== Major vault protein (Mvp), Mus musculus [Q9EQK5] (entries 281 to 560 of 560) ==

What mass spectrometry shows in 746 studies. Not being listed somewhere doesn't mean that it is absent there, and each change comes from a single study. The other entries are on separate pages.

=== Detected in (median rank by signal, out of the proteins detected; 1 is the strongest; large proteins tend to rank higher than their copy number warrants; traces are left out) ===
* blood myeloid cells; #2200 of 6000 (1 study)
* cerebrospinal fluid; #1200 of 1800 (1 study)
* Pfa1 embryonic fibroblasts; #1300 of 1900 (1 study)
* EpH4 cells; #1200 of 1800 (1 study)
* reticulocytes; #1300 of 2000 (1 study)
* marginal zone B cells; #2100 of 4900 (1 study)
* splenic marginal zone B cells; #2100 of 4900 (1 study)
* triceps brachii muscle; #1300 of 2000 (1 study)
* calvaria; #2000 of 4600 (1 study)
* naive CD4+ T cells; #1900 of 3800 (3 studies, 1400 to 2000)
* forearm bone; #2500 of 6400 (1 study)
* midbrain; #2200 of 5100 (1 study)
* retina; #2700 of 7300 (3 studies, 1000 to 3800)
* cortical cultures; #2100 of 4200 (1 study)
* spermatogonia; #2800 of 7300 (1 study)
* testis; #2500 of 5500 (8 studies, middle half 2300 to 2900)
* striatum; #2700 of 6500 (5 studies, 1400 to 4600)
* pelvis; #2700 of 6100 (1 study)
* spinal cord; #2000 of 3300 (3 studies, 1300 to 2400)
* brain; #2700 of 6100 (21 studies, middle half 2300 to 3400)
* neuroblastoma tumor; #3200 of 8200 (2 studies, 2600 to 3700)
* lens; #2100 of 3200 (1 study)
* cerebral cortex; #3100 of 6800 (3 studies, 2500 to 3600)
* hippocampus; #2700 of 5200 (13 studies, middle half 2300 to 3200)
* neural retina; #3200 of 6200 (2 studies, 3100 to 3300)
* cortical cultures (Mus musculus with Human alphaherpesvirus 1); #2600 of 4100 (1 study)
* bone marrow pro/pre-B cells; #2700 of 4200 (1 study)
* prefrontal cortex; #3300 of 6200 (1 study)
* GT1-7 cells; #2600 of 3700 (1 study)
* hypothalamus; #3600 of 6300 (3 studies, 3400 to 4800)
* embryo head; #4100 of 7400 (1 study)
* spermatocytes; #4200 of 7000 (1 study)
* MH22a cells; #4200 of 6300 (1 study)

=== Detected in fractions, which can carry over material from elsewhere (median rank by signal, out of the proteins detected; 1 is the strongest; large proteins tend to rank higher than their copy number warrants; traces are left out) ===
* macrophages, ribosomes; #4 of 1400 (1 study)
* placenta, extracellular vesicles; #11 of 1200 (1 study)
* adipocytes, extracellular vesicles; #20 of 1800 (1 study)
* liver, extracellular vesicles; #18 of 1400 (1 study)
* AML12 cells, extracellular vesicles; #9 of 240 (1 study)
* lung, extracellular vesicles; #38 of 2600 (1 study)
* bone marrow-derived macrophages, extracellular vesicles; #28 of 830 (1 study)
* MIN6 cells, extracellular vesicles; #41 of 1100 (1 study)
* MH-S cells, extracellular vesicles; #89 of 4300 (1 study)
* MC3T3-E1 osteoblasts, extracellular vesicles; #42 of 650 (1 study)
* dermal microvascular endothelial cells, extracellular vesicles; #99 of 3300 (1 study)
* K7M2 cells, extracellular vesicles; #58 of 700 (1 study)
* splenic dendritic cells, intracellular compartment; #85 of 1500 (1 study)
* brain endothelial cells, extracellular vesicles; #160 of 4900 (1 study)
* RAW264.7 osteoclast-like cells, extracellular vesicles; #70 of 610 (1 study)
* liver, post-nuclear supernatant; #180 of 3800 (1 study)
* prostate dorsolateral lobe, extracellular matrix; #110 of 1200 (1 study)
* TKE2 cells, extracellular vesicles; #130 of 1200 (1 study)
* MC3T3-E1 cells, matrix vesicles; #170 of 1600 (1 study)
* small intestine, extracellular vesicles; #130 of 900 (1 study)
* hepatocytes, culture medium; #160 of 1400 (1 study)
* bronchoalveolar lavage fluid, extracellular vesicles; #83 of 330 (1 study)
* cultured cancer cell lines, extracellular vesicles; #170 of 1400 (1 study)
* blood plasma, extracellular vesicles; #120 of 670 (1 study)
* B16-F1 cells, extracellular vesicles; #190 of 1500 (1 study)
* testis, 80S ribosomes; #190 of 1400 (1 study)
* mouse embryonic fibroblasts, extracellular vesicles; #98 of 380 (1 study)
* bone marrow-derived dendritic cells, phagosomes; #240 of 2300 (1 study)
* J774 macrophages, light membranes; #290 of 3100 (1 study)
* bone marrow-derived macrophages, culture medium; #180 of 1200 (1 study)
* 67NR cells, extracellular vesicles; #130 of 510 (1 study)
* bone marrow c-Kit+ cells, culture medium; #190 of 1000 (1 study)
* embryonic fibroblasts, membranes; #370 of 3700 (1 study)
* intestine, integral membranes; #260 of 1900 (1 study)
* 3T3-J2 fibroblasts, culture medium; #220 of 1100 (1 study)
* primary myoblasts, cytoplasm; #410 of 3800 (1 study)
* B16-F10 cells, extracellular vesicles; #260 of 1500 (1 study)
* lung, integral membranes; #310 of 2200 (1 study)
* embryonic fibroblasts, cytoplasm; #300 of 2000 (1 study)
* bone marrow, cytoplasm; #590 of 7300 (1 study)
* heart left ventricle, soluble fraction; #440 of 3800 (1 study)
* C2C12 myotubes, culture medium; #250 of 1200 (1 study)
* iKras PDAC cells, OOPS organic phase; #370 of 2600 (1 study)
* liver, cytoplasm; #620 of 6600 (1 study)
* intestinal organoids, mitochondria; #390 of 2700 (1 study)
* heart, membranes; #470 of 3800 (2 studies, 400 to 550)
* RAW264.7 cells, exosomes; #220 of 790 (1 study)
* C2C12 cells, cytoplasm; #700 of 6900 (1 study)
* spinal cord, insoluble fraction; #530 of 3800 (1 study)
* 4T1 cells, extracellular vesicles; #280 of 1100 (1 study)
* 8661 pancreatic cancer cells, culture medium; #480 of 2600 (1 study)
* gonadal white adipocytes, culture medium; #780 of 6900 (1 study)
* small intestinal epithelial cells, cytosol; #660 of 4900 (1 study)
* lung, insoluble fraction; #430 of 2000 (1 study)
* T-cell blasts, exosomes; #550 of 3100 (1 study)
* B16-F1R2 cells, extracellular vesicles; #390 of 1500 (1 study)
* urinary bladder, integral membranes; #420 of 1800 (1 study)
* primary hepatocytes, culture medium; #540 of 2900 (1 study)
* Engelbreth-Holm-Swarm sarcoma, extracellular matrix; #430 of 1600 (1 study)
* lung, soluble fraction; #490 of 1900 (1 study)
* lung, nuclear extract; #970 of 7400 (1 study)
* tail tendon, soluble fraction; #580 of 2600 (1 study)
* brain and spinal cord, myelin; #770 of 4400 (1 study)
* reprogrammed hepatocytes, culture medium; #480 of 1700 (1 study)
* gastrocnemius muscle, soluble fraction; #800 of 4300 (1 study)
* spleen, integral membranes; #590 of 2200 (1 study)
* 9091 pancreatic cancer cells, culture medium; #660 of 2700 (1 study)
* primary hepatocytes, insoluble fraction; #590 of 2200 (1 study)
* SCLC cells, extracellular vesicles; #610 of 2300 (1 study)
* stem cells, chromatin; #870 of 4600 (1 study)
* mesothelial cells, cytosol; #940 of 4200 (1 study)
* hippocampus, cytosol; #1400 of 7800 (1 study)
* T-cell blasts, T-cell immunological synaptosomes; #920 of 3300 (1 study)
* embryonic stem cells, cytosol; #930 of 3300 (1 study)
* liver, membranes; #950 of 3500 (1 study)
* astrocytes, culture medium; #950 of 3400 (1 study)
* bone marrow neutrophils, neutrophil extracellular traps (Mus musculus with SFTS virus); #1100 of 4200 (1 study)
* hepatic stellate cells, cytosol; #920 of 3100 (1 study)
* brain microvessels, microvascular fragments; #1600 of 9100 (1 study)
* cancer-associated fibroblasts, culture medium; #1000 of 3400 (1 study)
* bone marrow neutrophils, neutrophil extracellular traps; #1200 of 4600 (1 study)
* hippocampus, synaptosomes; #1600 of 8100 (1 study)
* cerebral cortex, synaptosomes; #1900 of 8100 (1 study)
* cerebral cortex, cytosol; #2000 of 8200 (1 study)
* small intestinal epithelial cells, membranes; #1800 of 6400 (1 study)
* bone marrow, membranes; #2500 of 8900 (1 study)

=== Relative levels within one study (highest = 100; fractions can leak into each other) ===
* 8-cell embryo 100, morula 99, 4-cell embryo 96, metaphase II oocytes 82, down to blastocyst 45
* podocytes 100, mesangial cells 38, glomerular endothelial cells 32
* liver 100, kidney 34, brain 18
* intestinal villus 100, intestinal crypt (Paneth cell-enriched) 28, intestinal smooth muscle 27
* lung 100, spleen 28, kidney 10, thymus 5
* morula 100, 4-cell embryo 94, late 2-cell embryo 91, 8-cell embryo 90, down to blastocyst 43
* cultured microglia 100, BV-2 cells 51, microglia 6
* liver 100, kidney 52, brain 28
* large intestine 100, small intestine 59, liver 54, heart 46, down to brain 7
* paw skin 100, sciatic nerve 98, dorsal root ganglion 59, dorsal spinal cord 18
* fractions of 4T1 cells: small extracellular vesicles 100, 2800 g pellet 20, large extracellular vesicles 13, blebbisomes 5, down to motile vesicles 2

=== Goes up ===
* mouse 661W photoreceptor-derived cells | 10 uM H2O2 for 0.5 h vs untreated | 1.4x (n=3)
* mouse 661W photoreceptor-derived cells | 50 uM H2O2 for 6 h vs untreated | 1.6x (n=3)
* mouse 661W photoreceptor-derived cells | 50 uM H2O2 for 12 h vs untreated | 1.4x (n=3)
* aorta arch of adult male Ldlr-/- mice | high-fat diet vs normal chow diet | 1.5x (n=5)
* aorta of Ldlr-deficient mice | high-fat diet vs regular chow diet, 3 months | 1.6x (n=4)
* aorta of Ldlr-deficient mice | high-fat diet vs regular chow diet, 6 months | 2.4x (n=4)
* primary B cells from mouse lymph nodes, activated in culture | LPS + IL-4 stimulation vs naive | 3.1x (n=3)
* primary B cells from mouse lymph nodes | activated vs naive | 2.5x (n=3)
* CD19+ B cells sorted from lymph nodes of adult C57BL/6 mice | LPS and IL-4 (24 h) vs naive | 2.2x (n=3)
* B cells purified from lymph nodes of adult C57BL/6 mice | anti-CD40 (40 h) vs naive | 1.6x (n=3)
* B cells purified from lymph nodes of adult C57BL/6 mice | anti-IgM (40 h) vs naive | 1.6x (n=3)
* single pre-implantation mouse embryos | mTOR inhibitor (2 days) vs normal E4.5 | 1.6x (n=5)
* single pre-implantation mouse embryos | mTOR inhibitor (5 days) vs normal E4.5 | 2.6x (n=4)
* cytoplasmic fraction of bone marrow cells from INR leukemic mice co-cultured with bone marrow endothelial cells | Compound 27 Elovl1 inhibitor (5 days) vs vehicle | 1.8x (n=3)
* sorted CD45-intermediate B220-intermediate IgM-negative pro- and pre-B cell precursors from bone marrow of mice | leukemia with heterozygous mutant IL7R vs control pro/pre-B cells | 2.1x (n=3)
* brain of C57BL/6J mice | 4 weeks vs 1 week of age | 2.1x (n=9)
* brown adipose tissue of adult mice | germline Ucp1 knockout vs wild type | 1.3x (n=8)
* primary CD4+ T cells from mice transduced with an empty vector | CD3/CD28 activation for 48 h vs non-stimulated, empty vector | 1.7x (n=4)
* CD8 T cells sorted from lymph nodes of P14 TCR-transgenic mice after in vitro peptide stimulation | PD184352 (2 uM) vs no inhibitor, both GP33-stimulated for 24 h | 1.5x (n=3)
* isolated colonic epithelial cells of mice | epithelial Dhps deletion vs floxed control, both infected with Citrobacter rodentium | 1.6x (n=3)
* corpus callosum of mice | lysolecithin lesion at 7 dpi vs no injection | 2x (n=4)
* corpus callosum of mice | lysolecithin lesion at 14 dpi vs no injection | 1.8x (n=5)
* L3-5 dorsal root ganglia of 4-week-old male mice | spared nerve injury vs sham, 10 days after surgery | 1.5x (n=6)
* L3-5 dorsal root ganglia of 4-week-old female mice | spared nerve injury vs sham, 14 days after surgery | 1.6x (n=5)
* L3-5 dorsal root ganglia of 12-week-old male mice | spared nerve injury vs sham, 14 days after surgery | 1.5x (n=5)
* mouse embryonic fibroblasts and early iPSC colonies during reprogramming with Yamanaka factors | CYLD-deficient vs wild-type, day 3 of reprogramming | 1.6x (n=3)
* mouse E14Tg2a embryonic stem cells | 2iL to serum/LIF for 7 days vs 2iL | 1.7x (n=3)
* mouse E14Tg2a embryonic stem cells | PD0325901 only (CHIR99021 withdrawn) for 3 days vs 2iL | 1.6x (n=3)
* epididymal visceral white adipose tissue of mice | 8 weeks high-fat diet vs 8 weeks regular chow | 2.3x (n=5)
* epididymal visceral white adipose tissue of mice | 4 weeks high-fat diet then 4 weeks chow vs 8 weeks regular chow | 2.4x (n=5)
* mouse EPP2 pancreatic cancer cells with doxycycline-induced Cas9 | Ctu1 knockout vs control, both with 50 nM rapamycin | 1.8x (n=5)
* mouse EPP2 pancreatic cancer cells with doxycycline-induced Cas9 | Elp3 knockout vs control, both with 50 nM rapamycin | 1.8x (n=5)
* mouse EPP2 pancreatic cancer cells with doxycycline-induced Cas9 | 50 nM rapamycin (40 h) vs DMSO in Ctu1 knockout cells | 2x (n=5)
* mouse EPP2 pancreatic cancer cells with doxycycline-induced Cas9 | 50 nM rapamycin (40 h) vs DMSO in Elp3 knockout cells | 1.9x (n=5)
* medium conditioned for 24 h by gonadal white adipose tissue adipocytes from high-fat-diet-fed mice | medium from Atg7 knockout adipocytes vs medium from wild type adipocytes, both on high-fat diet | 2x (n=4)
* hearts of 26-day-old Bud23 fl/fl mice | Bud23 knockout (Mck-Cre) vs Cre-negative littermate control | 2x (n=3)
* ultrapure mitochondria isolated from hearts of 17-week-old mice | Ssbp1 knockout vs control | 1.6x (n=5)
* heart tissue of mice | heterozygous Chchd10 mutant knock-in vs wild type | 2.7x (n=4)
* heart of young mice | cardiac-specific Cox10 knockout vs wild type | 1.5x (n=5)
* hearts of mice | AAV wild-type Rbm20 vs PBS, in wild-type mice | 2.1x (n=4)
* hearts of mice | Rbm20-R636Q homozygous (DCM) vs wild type, both given PBS | 1.4x (n=4)
* organotypic hippocampal slice cultures from C57BL/6 mouse pups | Sindbis-eGFP vector (72 h) vs PBS injection | quantified only in Sindbis 72 h (n=6)
* hippocampus of female mice | Tg-SwDI vs wild type, both placebo treated | 1.3x (n=4)
* neutrophils differentiated from mouse Hoxb8 cells for 4 days vs mouse Hoxb8 cell-derived progenitors, before differentiation | day 4 neutrophils vs day 0 progenitors, control cells | 4.4x (n=3)
* immortalized adult-derived mouse microglial (IMG) cells | LPS (24 h) vs untreated, in wild type cells | 1.9x (n=3)
* immortalized adult-derived mouse microglial (IMG) cells | LPS (24 h) vs untreated, in Kdm5b knockout cells | 1.6x (n=3)
* mini-gut organoids grown from mouse Lgr5+ intestinal stem cells in Matrigel | differentiated enterocyte-like state (Wnt inhibition with IWP-2) vs crypt-like state (Wnt stimulation with CHIR99021) | 3.1x (n=3)
* mini-gut organoids grown in Matrigel from mouse Lgr5+ intestinal stem cells | differentiated (Wnt inhibition, IWP-2) vs crypt-like (Wnt stimulation, CHIR99021) | 3.1x (n=3)
* J774.2 mouse macrophage cells | Mycobacterium tuberculosis infection (MOI 5, 24 h) vs uninfected | 2.4x (n=3)
* kidney of adult mice | unilateral ureteral obstruction vs sham operation | 9.8x (n=5)
* kidney of male mice | ischemia-reperfusion injury vs sham, both on control diet | 1.9x (n=3)
* kidney of male mice | ischemia-reperfusion injury vs sham, both on methionine-deprived diet | 1.7x (n=3)
* extracted fraction of kidneys from mice | Pkd1nl/nl vs wild type | 7.8x (n=4)
* whole lenses of postnatal day 1 C57BL/6J mice | K6W-Ub transgenic vs wild type, at postnatal day 1 | 1.4x (n=3)
* leukemia stem cell-enriched GFP+Kit+ bone marrow cells from mice transplanted with LSK cells transduced with an oncogene | AML1-ETO-driven vs MLL-AF9-driven leukemia | 4.8x (n=4)
* livers of 5-week-old HyD-LIR flox/flox mice | hepatocyte-specific HyD-LIR-Venus expression (Alb-Cre) vs HyD-LIR flox/flox control without Cre | 7.2x
* liver of C57BL/6N-background mice | Apc/Smad4 intestinal cancer cachexia vs wild-type littermates, males | 1.4x (n=2)
* liver of BALB/c nude mice | SEKI melanoma xenograft cachexia vs tumour-free controls, males | 1.6x (n=2)
* liver of C57BL/6J mice | 4 weeks vs 1 week of age | 1.7x (n=10)
* livers of adult female mice after 24 h fasting | hepatocyte Tsc1 knockout vs wild type | 1.3x (n=4)
* livers of adult female mice after 24 h fasting | hepatocyte Tsc1 knockout with RagA GTP vs wild type | 2.8x (n=4)
* liver of mice | advanced NASH (fibrotic) vs normal | 1.7x (n=8)
* cytoplasmic fraction of livers from 3-month-old C57BL/6 mice | hepatocyte-specific Atg7 knockout vs control | 5.5x
* cytoplasmic fraction of livers from 3-month-old C57BL/6 mice | hepatocyte Atg7 knockout with p62 S351A vs control | 3.7x
* liver of adult male CD2F1 mice | C26 tumour-bearing cachexia vs PBS control, both vehicle-treated | 1.5x (n=4)
* liver of mice | with gut microbiota vs germ-free, both fed high oleic safflower oil diet | 1.5x (n=5)
* lung tissue of mice | bleomycin vs saline, in Vcan heterozygous mice | 1.6x (n=3)
* cultured primary mouse mast cells | IgE and IL-33 vs untreated | 1.7x (n=4)
* cultured primary mouse mast cells | IL-4 and IL-33 vs untreated | 1.7x (n=4)
* cultured primary mouse mast cells | IgE, IL-4 and IL-33 vs untreated | 1.9x (n=4)
* matrix vesicles isolated from extracellular matrix of MC3T3-E1 mouse osteoblast cultures | day 21 vs day 7 of osteogenic differentiation | 1.4x (n=3)
* mouse MH22a hepatoma cells | tirapazamine-resistant subline (kept in 5 µM tirapazamine) vs parental line | 2.2x (n=3)
* SILAC heavy-labelled mouse MIN6 insulinoma cells | lean-mouse adipocyte EVs (ultracentrifugation) vs vehicle | 1.8x (n=4)
* SILAC heavy-labelled mouse MIN6 insulinoma cells | obese-mouse adipocyte EVs (ultracentrifugation) vs vehicle | 1.7x (n=4)
* neural retina of mice at postnatal day 18 | rd10 (vehicle-treated) vs normal C57BL/6J | 2x (n=4)
* neural stem cells differentiated in culture from mouse E14 embryonic stem cells | Mettl9 knockout vs wild type | 3.2x (n=3)
* pancreas of mice | cerulein-induced acute pancreatitis vs sham | 2.3x (n=6)
* pancreatic islets of female mice | beta-cell Vps41 knockout vs floxed control | 2.1x (n=3)
* primary hepatocytes isolated from liver of adult male C57BL/6NTac mice and 2D-cultured vs liver of adult male C57BL/6NTac mice | 24 h 2D culture of primary hepatocytes vs whole liver | 2x (n=8)
* phagosomes isolated from RAW264.7 mouse macrophages | IFN-γ activation vs resting | 2.4x (n=3)
* RAW264.7-Dox-Cas9 mouse macrophage cells with Cas9 induced by doxycycline | LPS vs untreated, in ROSA control knockout cells | 1.6x (n=3)
* retinas of young adult C57BL/6J mice raised in the dark until P28 then in cyclic light | rd10 retinal degeneration vs wild type | quantified only in rd10 (n=6)
* right ventricle of mice | Pkp2 conditional knockout vs control | 1.6x (n=5)
* laser-microdissected type I fibers of soleus and tibialis anterior muscle from mice | homozygous R349P desmin knock-in vs wild type, type I fibers | 3.1x (n=3)
* laser-microdissected type IIa fibers of soleus and tibialis anterior muscle from mice | homozygous R349P desmin knock-in vs wild type, type IIa fibers | 4.2x (n=3)
* back skin of adult mice | imiquimod with vehicle gel vs vehicle gel only | 1.6x (n=6)
* soleus muscle of adult male C57BL/6J mice | hypergravity (3 g) vs normal gravity (1 g) | 2.1x (n=5)
* spleen of C57BL/6J mice | 4 weeks vs 1 week of age | 1.6x (n=10)
* flow-sorted splenic CD4+ T cells from Plasmodium chabaudi-infected mice at day 6 of infection | activated (CD11a-positive) vs control (CD11a-negative) CD4+ T cells, in wild-type mice | 2.3x (n=3)
* flow-sorted splenic CD4+ T cells from Plasmodium chabaudi-infected mice at day 6 of infection | activated (CD11a-positive) vs control (CD11a-negative) CD4+ T cells, in P2rx7 knockout mice | 4.6x (n=3)
* subcutaneous white adipose tissue of adult male C57BL/6 mice | high-fat diet in low responders vs control diet | 1.5x (n=5)
* testis of 11-month-old male mice | human aromatase overexpression (AROM+) vs wild type | 6.3x (n=3)
* testes of adult mice | Mov10l1 conditional knockout vs littermate control | 2.6x (n=5)
* testis of six-week-old male C57 mice | NHWD870 (4 mg/kg, 3 weeks) vs untreated | 1.6x (n=3)
* in vitro polarised CD4+ T cells from spleen and lymph nodes of mice | pathogenic Th2 (TSLP + anti-GITR) vs classical Th2 polarisation, in HDAC1 knockout cells | 1.4x (n=4)

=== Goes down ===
* adipocyte-derived extracellular vesicles from epididymal white adipose tissue of male C57BL/6J mice, isolated by ultracentrifugation | obese vs lean mice, ultracentrifugation-isolated AdEVs | 1.5x (n=4)
* splenic CD23+ B cells from mice, purified and stimulated in vitro | TLR9 ligand added vs none, in wild-type B cells stimulated with anti-IgM and anti-CD40 | 1.4x (n=4)
* splenic CD23+ B cells from mice, purified and stimulated in vitro | TLR9 ligand added vs none, in Rock1 knockout B cells stimulated with anti-IgM and anti-CD40 | 1.4x (n=4)
* blastocysts from C57BL/6J female x PWK/PhJ male mice, cultured in vitro from 8-cell embryos vs full-grown oocytes of C57BL/6J female mice | blastocyst vs full-grown oocyte | 4.1x (n=2)
* EpCAM+ colonic epithelial cells sorted from distal colon of C57BL/6 mice | CRM12 C. rodentium-attached cells (6 dpi) vs uninfected | 1.4x (n=3)
* mouse embryonic fibroblasts and early iPSC colonies during reprogramming with Yamanaka factors | day 3 vs day 0 of reprogramming, wild-type | 1.9x (n=3)
* immortalized mouse embryonic fibroblasts | Clpp knockout vs control, both with non-targeting siRNA | 1.6x (n=3)
* conditioned Opti-MEM medium (secretome) of doxycycline-induced Cas9 mouse embryonic fibroblasts | Dmxl1 and Dmxl2 double knockout vs control sgRNA | 3.9x (n=5)
* mouse embryonic stem cells (E14TG2a) differentiated towards epiblast-like cells | 72 h of epiblast-like cell induction vs untreated | 2.7x (n=4)
* mouse E14Tg2a embryonic stem cells | CHIR99021 only (PD0325901 withdrawn) for 3 days vs 2iL | 1.8x (n=3)
* mouse E14 embryonic stem cells | mTOR inhibitor (24 h) vs untreated | 2.1x (n=3)
* mouse E14 embryonic stem cells | mTOR inhibitor (48 h) vs untreated | 2.7x (n=3)
* mouse embryonic stem cell-derived gastruloids | 72 h vs 0 h | 1.6x (n=3)
* mouse embryonic stem cell-derived gastruloids | 96 h vs 0 h | 5.8x (n=3)
* mouse embryonic stem cell-derived gastruloids | 120 h vs 0 h | 12x (n=3)
* immortalized mouse macrophages (wild type) | LPS (6 h) vs untreated | 1.8x (n=3)
* immortalized mouse macrophages with CRISPR MARCKS knockout | LPS (6 h) vs untreated, in MARCKS knockout cells | 1.7x (n=3)
* immortalized mouse macrophages with CRISPR MARCKS knockout | LPS (24 h) vs untreated, in MARCKS knockout cells | 1.6x (n=3)
* liver of adult male C57BL/6J mice | high-fat diet vs normal chow diet | 1.6x (n=2)
* liver of male C57BL/6J mice | cold (5 °C) vs thermoneutral (30 °C), 3 weeks | 1.9x (n=8)
* cytoplasmic fraction of livers from 3-month-old C57BL/6 mice | p62 T352A knock-in vs p62 wild type, both with hepatocyte Atg7 knockout | 3.8x
* mouse embryonic fibroblast (MEF) cells | osmotic stress (sucrose 450 mosm/L, 24 h) vs control medium, both mock transfected | 1.5x (n=5)
* mouse embryonic fibroblast (MEF) cells | osmotic stress (sucrose 450 mosm/L, 24 h) vs control medium, both Bpgm knockdown | 1.6x (n=5)
* allograft tumors of mouse melanoma cells grown in C57BL/6 mice | Ndufs4 knockout vs non-targeting control | 1.5x (n=4)
* mouse NIH-3T3 fibroblasts | valinomycin vs vehicle | 2.7x (n=3)
* in vitro differentiated Th17 T cells from mouse | Stat3 S727 mutant vs wild type | 2x (n=4)

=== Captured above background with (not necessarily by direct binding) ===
* anti-HDAC6 pull-downs from mouse fibroblast cells | HDAC6 pull-down in wild-type vs HDAC6 knockout cells, both infected with influenza A virus | 23x (n=3)
* streptavidin pull-downs from mouse N2a cells stably expressing myc-APEX2-CCNF | APEX2-CCNF biotinylation with biotin-phenol vs without biotin-phenol | quantified only in with biotin-phenol (n=3)
* streptavidin pull-downs of TurboID-biotinylated proteins from mouse N2a neuroblastoma cells stably expressing TurboID, labelled with 50 µM biotin for 30 min | BIN1 isoform 1-TurboID vs cytosolic TurboID proximity labeling | 2.7x (n=3)

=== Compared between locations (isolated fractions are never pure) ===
* extracellular vesicles from mouse 4T1 breast cancer cells | MoVes vs small EVs | 58x lower (n=3)
* extracellular vesicles from mouse 4T1 breast cancer cells | MoVes vs large EVs | 9.9x lower (n=3)
* Mus musculus | brain capillary fraction vs whole brain lysate | 4.5x higher (n=4)
* Mus musculus | isolated brain endothelial cells vs full brain tissue | 5.1x higher (n=4)
* Mus musculus | cerebellum vs frontal cortex | 1.9x higher (n=8)
* Mus musculus | secretory progenitors and deep crypt secretory cells vs stem cells | 1.7x higher (n=3)
* Mus musculus | dorsal spinal cord vs dorsal root ganglia | 3.3x lower (n=6)
* fractions of E14 mouse embryonic stem cells | nuclear extract vs cytosolic fraction | 8.6x lower (n=2)
* FACS-sorted cells from mouse embryonic stem cell-derived gastruloids | BFP-positive vs reporter-negative cells | 64x higher (n=3)
* laser-capture microdissected regions of mouse small intestine | crypt region (Paneth cell-enriched) vs villi | 3.4x lower (n=3)
* Mus musculus | villi vs crypts, both pair-fed | 2.3x higher (n=7)
* Mus musculus | kidney vs brain | 1.9x higher (n=2)
* Mus musculus | kidney vs brain | 1.8x higher (n=2)
* Mus musculus nuclear extract | kidney vs liver, ZT4 | 1.6x lower (n=3)
* Mus musculus | Lgr5-high cells vs Lgr5-low cells | 2.4x lower (n=12)
* Mus musculus | liver vs brain | 5.6x higher (n=2)
* Mus musculus | liver vs brain | 3.6x higher (n=2)
* Mus musculus | lung vs kidney | 8.8x higher (n=3)
* Mus musculus membranes | lung vs liver | 5.2x higher (n=3)
* Mus musculus nuclear extract | lung vs liver, ZT7 | 3.3x higher (n=3)
* Mus musculus nuclear extract | lung vs liver, ZT10 | 2x higher (n=3)
* Mus musculus | podocytes vs endothelial cells | 2.9x higher (n=5)
* Mus musculus T-cell blasts | TIS vs parental cell lysate | 1.8x higher (n=3)
* Mus musculus T-cell blasts | exosomes vs parental cell lysate | 6x higher (n=3)
* Mus musculus T-cell blasts | exosomes vs parental cell lysate | 7.9x higher (n=3)
* Mus musculus | thymus vs spleen | 6.4x lower (n=3)